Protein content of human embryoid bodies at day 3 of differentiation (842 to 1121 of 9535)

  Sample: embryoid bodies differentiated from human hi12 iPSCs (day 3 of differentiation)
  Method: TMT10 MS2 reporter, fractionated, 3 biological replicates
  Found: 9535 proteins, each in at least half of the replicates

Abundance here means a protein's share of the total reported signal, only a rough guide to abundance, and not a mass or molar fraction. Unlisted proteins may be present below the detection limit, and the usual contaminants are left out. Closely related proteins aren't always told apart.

{"gene": "SCRIB", "share (%)": 0.028}
{"gene": "SEPTIN7", "share (%)": 0.028}
{"gene": "MYO9B", "share (%)": 0.028}
{"gene": "NAMPT", "share (%)": 0.028}
{"gene": "DNAJA2", "share (%)": 0.027}
{"gene": "MIS18BP1", "share (%)": 0.027}
{"gene": "SGPL1", "share (%)": 0.027}
{"gene": "ATP6V1A", "share (%)": 0.027}
{"gene": "PPAT", "share (%)": 0.027}
{"gene": "LEMD3", "share (%)": 0.027}
{"gene": "ELAVL1", "share (%)": 0.027}
{"gene": "GLOD4", "share (%)": 0.027}
{"gene": "ANLN", "share (%)": 0.027}
{"gene": "PRMT5", "share (%)": 0.027}
{"gene": "ANKLE2", "share (%)": 0.027}
{"gene": "SACS", "share (%)": 0.027}
{"gene": "CHD7", "share (%)": 0.027}
{"gene": "IVD", "share (%)": 0.027}
{"gene": "SPATS2L", "share (%)": 0.027}
{"gene": "HNRNPDL", "share (%)": 0.027}
{"gene": "FKBP5", "share (%)": 0.027}
{"gene": "HADH", "share (%)": 0.027}
{"gene": "METAP2", "share (%)": 0.027}
{"gene": "RAB3GAP2", "share (%)": 0.027}
{"gene": "SMARCA1", "share (%)": 0.027}
{"gene": "HACL1", "share (%)": 0.027}
{"gene": "ATM", "share (%)": 0.027}
{"gene": "ADSS2", "share (%)": 0.027}
{"gene": "FH", "share (%)": 0.027}
{"gene": "TRIM24", "share (%)": 0.027}
{"gene": "PSPC1", "share (%)": 0.027}
{"gene": "GNAI2", "share (%)": 0.027}
{"gene": "IPO7", "share (%)": 0.027}
{"gene": "RPL18A", "share (%)": 0.027}
{"gene": "ALDH2", "share (%)": 0.027}
{"gene": "CPSF3", "share (%)": 0.027}
{"gene": "GLRX3", "share (%)": 0.027}
{"gene": "UQCRC1", "share (%)": 0.027}
{"gene": "CTNNB1", "share (%)": 0.027}
{"gene": "EIF3I", "share (%)": 0.027}
{"gene": "PPA1", "share (%)": 0.027}
{"gene": "PDXDC1", "share (%)": 0.027}
{"gene": "FARSA", "share (%)": 0.027}
{"gene": "DDX54", "share (%)": 0.027}
{"gene": "UTP4", "share (%)": 0.027}
{"gene": "KIF2C", "share (%)": 0.027}
{"gene": "SAMHD1", "share (%)": 0.027}
{"gene": "SRPRA", "share (%)": 0.027}
{"gene": "GJA1", "share (%)": 0.027}
{"gene": "TEX10", "share (%)": 0.027}
{"gene": "CLIC1", "share (%)": 0.027}
{"gene": "HLTF", "share (%)": 0.027}
{"gene": "SAFB2", "share (%)": 0.027}
{"gene": "SNRPD2", "share (%)": 0.027}
{"gene": "GLUD1", "share (%)": 0.027}
{"gene": "PRP4K", "share (%)": 0.027}
{"gene": "PCYOX1", "share (%)": 0.026}
{"gene": "MYL12A/MYL12B", "share (%)": 0.026}
{"gene": "EEF1B2", "share (%)": 0.026}
{"gene": "APEX1", "share (%)": 0.026}
{"gene": "BLM", "share (%)": 0.026}
{"gene": "ATP5F1C", "share (%)": 0.026}
{"gene": "CYFIP1", "share (%)": 0.026}
{"gene": "PES1", "share (%)": 0.026}
{"gene": "CMAS", "share (%)": 0.026}
{"gene": "SETDB1", "share (%)": 0.026}
{"gene": "MAP4K4", "share (%)": 0.026}
{"gene": "RBM4", "share (%)": 0.026}
{"gene": "RPL28", "share (%)": 0.026}
{"gene": "MAN2A1", "share (%)": 0.026}
{"gene": "MLH1", "share (%)": 0.026}
{"gene": "ACO1", "share (%)": 0.026}
{"gene": "CPD", "share (%)": 0.026}
{"gene": "FRAS1", "share (%)": 0.026}
{"gene": "SMG1", "share (%)": 0.026}
{"gene": "SEC13", "share (%)": 0.026}
{"gene": "SYMPK", "share (%)": 0.026}
{"gene": "ANAPC1", "share (%)": 0.026}
{"gene": "POLDIP3", "share (%)": 0.026}
{"gene": "ASL", "share (%)": 0.026}
{"gene": "RNF40", "share (%)": 0.026}
{"gene": "RPS6KA1", "share (%)": 0.026}
{"gene": "VDAC3", "share (%)": 0.026}
{"gene": "CBX5", "share (%)": 0.026}
{"gene": "SUB1", "share (%)": 0.026}
{"gene": "WDR75", "share (%)": 0.026}
{"gene": "ZC3H18", "share (%)": 0.026}
{"gene": "PSMA3", "share (%)": 0.026}
{"gene": "ATP6V1C1", "share (%)": 0.026}
{"gene": "WDR12", "share (%)": 0.026}
{"gene": "SRBD1", "share (%)": 0.026}
{"gene": "USP48", "share (%)": 0.026}
{"gene": "CDCA2", "share (%)": 0.026}
{"gene": "MTOR", "share (%)": 0.026}
{"gene": "PRORP", "share (%)": 0.026}
{"gene": "SIRT1", "share (%)": 0.026}
{"gene": "THUMPD1", "share (%)": 0.026}
{"gene": "IPO9", "share (%)": 0.026}
{"gene": "HSP90AB2P", "share (%)": 0.026}
{"gene": "PLCB3", "share (%)": 0.026}
{"gene": "EMC1", "share (%)": 0.026}
{"gene": "ETF1", "share (%)": 0.026}
{"gene": "PARN", "share (%)": 0.026}
{"gene": "AK2", "share (%)": 0.026}
{"gene": "CORO1C", "share (%)": 0.026}
{"gene": "TRIP11", "share (%)": 0.026}
{"gene": "RPS21", "share (%)": 0.026}
{"gene": "RBM34", "share (%)": 0.026}
{"gene": "WDR82", "share (%)": 0.026}
{"gene": "PUM3", "share (%)": 0.026}
{"gene": "POLD1", "share (%)": 0.026}
{"gene": "DDX6", "share (%)": 0.026}
{"gene": "PPP1CA", "share (%)": 0.026}
{"gene": "DNAJA1", "share (%)": 0.026}
{"gene": "SLC3A2", "share (%)": 0.026}
{"gene": "AKR1B1", "share (%)": 0.026}
{"gene": "DICER1", "share (%)": 0.025}
{"gene": "PSMC6", "share (%)": 0.025}
{"gene": "CDC42BPB", "share (%)": 0.025}
{"gene": "UFL1", "share (%)": 0.025}
{"gene": "RPL21", "share (%)": 0.025}
{"gene": "CBS", "share (%)": 0.025}
{"gene": "NRDC", "share (%)": 0.025}
{"gene": "PSMA1", "share (%)": 0.025}
{"gene": "DSG2", "share (%)": 0.025}
{"gene": "ESRP1", "share (%)": 0.025}
{"gene": "SPEN", "share (%)": 0.025}
{"gene": "FUBP3", "share (%)": 0.025}
{"gene": "CDC5L", "share (%)": 0.025}
{"gene": "NAV1", "share (%)": 0.025}
{"gene": "SERPINB9", "share (%)": 0.025}
{"gene": "ACAD8", "share (%)": 0.025}
{"gene": "HBS1L", "share (%)": 0.025}
{"gene": "PTPRZ1", "share (%)": 0.025}
{"gene": "RBM26", "share (%)": 0.025}
{"gene": "GCDH", "share (%)": 0.025}
{"gene": "U2AF2", "share (%)": 0.025}
{"gene": "CCAR1", "share (%)": 0.025}
{"gene": "PSMA6", "share (%)": 0.025}
{"gene": "RPL35A", "share (%)": 0.025}
{"gene": "BLMH", "share (%)": 0.025}
{"gene": "TACC3", "share (%)": 0.025}
{"gene": "CENPE", "share (%)": 0.025}
{"gene": "TTLL12", "share (%)": 0.025}
{"gene": "SLK", "share (%)": 0.025}
{"gene": "ITSN1", "share (%)": 0.025}
{"gene": "RPL14", "share (%)": 0.025}
{"gene": "MCCC2", "share (%)": 0.025}
{"gene": "GOLGA2", "share (%)": 0.025}
{"gene": "PUM1", "share (%)": 0.025}
{"gene": "BAZ2A", "share (%)": 0.025}
{"gene": "SCP2", "share (%)": 0.025}
{"gene": "U2AF1", "share (%)": 0.025}
{"gene": "USP24", "share (%)": 0.025}
{"gene": "ZC3H11A", "share (%)": 0.025}
{"gene": "MARCKS", "share (%)": 0.025}
{"gene": "USP36", "share (%)": 0.025}
{"gene": "POLR3A", "share (%)": 0.025}
{"gene": "MAD1L1", "share (%)": 0.025}
{"gene": "PGM1", "share (%)": 0.025}
{"gene": "UMPS", "share (%)": 0.025}
{"gene": "PRPF4", "share (%)": 0.025}
{"gene": "RPL18", "share (%)": 0.025}
{"gene": "POLR1B", "share (%)": 0.025}
{"gene": "ATP5PD", "share (%)": 0.025}
{"gene": "BRD4", "share (%)": 0.025}
{"gene": "ARHGEF2", "share (%)": 0.025}
{"gene": "DAZAP1", "share (%)": 0.025}
{"gene": "QSER1", "share (%)": 0.025}
{"gene": "ESF1", "share (%)": 0.025}
{"gene": "STAG2", "share (%)": 0.025}
{"gene": "H1-10", "share (%)": 0.025}
{"gene": "TBCD", "share (%)": 0.025}
{"gene": "API5", "share (%)": 0.024}
{"gene": "UTP15", "share (%)": 0.024}
{"gene": "PSMA7", "share (%)": 0.024}
{"gene": "NEMF", "share (%)": 0.024}
{"gene": "DYNC1LI1", "share (%)": 0.024}
{"gene": "SNRNP70", "share (%)": 0.024}
{"gene": "EBNA1BP2", "share (%)": 0.024}
{"gene": "LAS1L", "share (%)": 0.024}
{"gene": "RBM6", "share (%)": 0.024}
{"gene": "G6PD", "share (%)": 0.024}
{"gene": "PSMA5", "share (%)": 0.024}
{"gene": "KMT2A", "share (%)": 0.024}
{"gene": "ATXN10", "share (%)": 0.024}
{"gene": "NUP88", "share (%)": 0.024}
{"gene": "CRABP1", "share (%)": 0.024}
{"gene": "GTF3C3", "share (%)": 0.024}
{"gene": "ERCC6L", "share (%)": 0.024}
{"gene": "GNL3L", "share (%)": 0.024}
{"gene": "AQR", "share (%)": 0.024}
{"gene": "XPNPEP1", "share (%)": 0.024}
{"gene": "ME2", "share (%)": 0.024}
{"gene": "RTF1", "share (%)": 0.024}
{"gene": "HDGF", "share (%)": 0.024}
{"gene": "DMXL1", "share (%)": 0.024}
{"gene": "RRS1", "share (%)": 0.024}
{"gene": "YTHDF2", "share (%)": 0.024}
{"gene": "KIF20A", "share (%)": 0.024}
{"gene": "ATP1B3", "share (%)": 0.024}
{"gene": "SBNO1", "share (%)": 0.024}
{"gene": "RNMT", "share (%)": 0.024}
{"gene": "VBP1", "share (%)": 0.024}
{"gene": "SPAG9", "share (%)": 0.024}
{"gene": "SMC6", "share (%)": 0.024}
{"gene": "TMED10", "share (%)": 0.024}
{"gene": "EIF3G", "share (%)": 0.024}
{"gene": "NHERF1", "share (%)": 0.024}
{"gene": "ACOT7", "share (%)": 0.024}
{"gene": "THOP1", "share (%)": 0.024}
{"gene": "RBM19", "share (%)": 0.024}
{"gene": "MDC1", "share (%)": 0.024}
{"gene": "NCAPH", "share (%)": 0.024}
{"gene": "RPS13", "share (%)": 0.024}
{"gene": "PPP2R2A", "share (%)": 0.024}
{"gene": "CTTN", "share (%)": 0.024}
{"gene": "PTPN1", "share (%)": 0.024}
{"gene": "GALNT2", "share (%)": 0.024}
{"gene": "URB1", "share (%)": 0.024}
{"gene": "PCCA", "share (%)": 0.024}
{"gene": "PGM2", "share (%)": 0.024}
{"gene": "STMN1", "share (%)": 0.024}
{"gene": "GBF1", "share (%)": 0.024}
{"gene": "EIF2S3/EIF2S3B", "share (%)": 0.024}
{"gene": "KHDRBS1", "share (%)": 0.024}
{"gene": "FNBP1L", "share (%)": 0.024}
{"gene": "EHMT1", "share (%)": 0.024}
{"gene": "CHERP", "share (%)": 0.024}
{"gene": "NDUFV1", "share (%)": 0.024}
{"gene": "ITPR2", "share (%)": 0.024}
{"gene": "DOCK7", "share (%)": 0.024}
{"gene": "LRRC40", "share (%)": 0.024}
{"gene": "RABEP1", "share (%)": 0.024}
{"gene": "RDX", "share (%)": 0.023}
{"gene": "EPS15L1", "share (%)": 0.023}
{"gene": "PYGL", "share (%)": 0.023}
{"gene": "TBL3", "share (%)": 0.023}
{"gene": "NOL10", "share (%)": 0.023}
{"gene": "MYEF2", "share (%)": 0.023}
{"gene": "HSD17B10", "share (%)": 0.023}
{"gene": "PYCR2", "share (%)": 0.023}
{"gene": "UBE2I", "share (%)": 0.023}
{"gene": "PPP2CB", "share (%)": 0.023}
{"gene": "VPS35", "share (%)": 0.023}
{"gene": "ABCF2", "share (%)": 0.023}
{"gene": "CLIP1", "share (%)": 0.023}
{"gene": "MYO5A", "share (%)": 0.023}
{"gene": "CPT2", "share (%)": 0.023}
{"gene": "VRK1", "share (%)": 0.023}
{"gene": "SEC16A", "share (%)": 0.023}
{"gene": "DNAJC2", "share (%)": 0.023}
{"gene": "SH3GL1", "share (%)": 0.023}
{"gene": "ELOA", "share (%)": 0.023}
{"gene": "WDR44", "share (%)": 0.023}
{"gene": "ARID3B", "share (%)": 0.023}
{"gene": "FLOT1", "share (%)": 0.023}
{"gene": "KNOP1", "share (%)": 0.023}
{"gene": "SUGP2", "share (%)": 0.023}
{"gene": "GATAD2A", "share (%)": 0.023}
{"gene": "TPT1", "share (%)": 0.023}
{"gene": "NUP160", "share (%)": 0.023}
{"gene": "SALL2", "share (%)": 0.023}
{"gene": "KDM5B", "share (%)": 0.023}
{"gene": "URB2", "share (%)": 0.023}
{"gene": "COPS4", "share (%)": 0.023}
{"gene": "TXNRD1", "share (%)": 0.023}
{"gene": "ATF7IP", "share (%)": 0.023}
{"gene": "WNK1", "share (%)": 0.023}
{"gene": "MORC2", "share (%)": 0.023}
{"gene": "DNM1L", "share (%)": 0.023}
{"gene": "TMED2", "share (%)": 0.023}
{"gene": "ZC3H15", "share (%)": 0.023}
{"gene": "VAPA", "share (%)": 0.023}
{"gene": "RALY", "share (%)": 0.023}
{"gene": "LIMA1", "share (%)": 0.023}
{"gene": "FUS", "share (%)": 0.023}
{"gene": "EIF4H", "share (%)": 0.023}
{"gene": "PRIM2", "share (%)": 0.023}
{"gene": "CPNE3", "share (%)": 0.023}